GAS2 (Uncharacterized protein), Gallus gallus

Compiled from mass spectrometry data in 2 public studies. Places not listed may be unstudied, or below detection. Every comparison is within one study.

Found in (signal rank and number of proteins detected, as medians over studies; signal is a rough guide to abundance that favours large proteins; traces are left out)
chondrogenic micromass culture  #1500 of 5900 (1 study)

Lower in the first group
day 6 vs day 1 of chondrogenic culture [chondrogenic micromass cultures from chicken embryonic limb bud chondroprogenitor cells]: 1.9-fold (n=3)

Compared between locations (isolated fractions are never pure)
migrasomes (trypsin) vs cell body [Gallus gallus embryo cells]: 1.4-fold lower (n=2)